== Sntg2 Gamma-2-syntrophin in Mus musculus ==

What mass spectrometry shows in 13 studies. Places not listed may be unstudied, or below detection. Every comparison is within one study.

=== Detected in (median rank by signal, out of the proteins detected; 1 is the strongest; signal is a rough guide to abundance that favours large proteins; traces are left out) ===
- intestinal smooth muscle | rank 570 of 960 (1 study)
- thoracic aorta | rank 2100 of 7900 (1 study)
- stomach | rank 2600 of 7700 (3 studies, 2400 to 4000)
- aorta | rank 3000 of 4600 (2 studies, 2800 to 3200)
- large intestine | rank 3800 of 7300 (1 study)
- colon (Mus musculus with Citrobacter rodentium) | rank 3200 of 4700 (1 study)
- intestine | rank 3900 of 6200 (2 studies, 2600 to 5100)
- colon | rank 5700 of 8800 (3 studies, 3300 to 6700)

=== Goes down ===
- DSS colitis day 10 vs healthy [decellularized extracellular matrix of colon from mice]: 2.9x (n=5)
- DSS colitis day 38 vs healthy [decellularized extracellular matrix of colon from mice]: 3.7x (n=5)
- DSS colitis day 80 vs healthy [decellularized extracellular matrix of colon from mice]: 1.7x (n=5)